Title: LOC111772174 Uncharacterized protein, Equus caballus

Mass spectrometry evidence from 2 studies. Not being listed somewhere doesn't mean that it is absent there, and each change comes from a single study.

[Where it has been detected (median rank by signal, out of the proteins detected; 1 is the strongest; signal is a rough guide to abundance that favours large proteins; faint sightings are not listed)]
- articular cartilage [#1700 of 3000 (1 study)]
- superficial digital flexor tendon [#2700 of 4600 (1 study)]
- common digital extensor tendon [#2700 of 3800 (1 study)]